# Toxoplasma gondii TGGT1_268850, phosphopyruvate hydratase

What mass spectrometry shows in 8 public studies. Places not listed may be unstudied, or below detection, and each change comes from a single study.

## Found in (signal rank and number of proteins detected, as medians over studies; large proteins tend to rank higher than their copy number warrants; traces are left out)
  cultured cells: rank 17 of 2600 (1 study)
  tachyzoites: rank 22 of 4400 (3 studies, 20 to 41)

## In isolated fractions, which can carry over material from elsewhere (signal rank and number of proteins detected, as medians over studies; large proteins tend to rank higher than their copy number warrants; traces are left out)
  tachyzoites, vesicle-depleted supernatant: rank 6 of 510 (1 study)
  tachyzoites, secreted proteins: rank 20 of 610 (1 study)
  tachyzoites, ectosomes: rank 19 of 230 (1 study)
  tachyzoites, exosomes: rank 41 of 320 (1 study)
  tachyzoites, cytoskeleton: rank 220 of 980 (1 study)

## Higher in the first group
  Toxoplasma gondii infection vs uninfected [cultured human cells]: quantified only in infected (n=6)

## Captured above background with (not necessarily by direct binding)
  SDHB-HA pull-down vs QCR2-HA pull-down [anti-HA immunoprecipitations from Toxoplasma gondii tachyzoites]: 2.1x (n=4)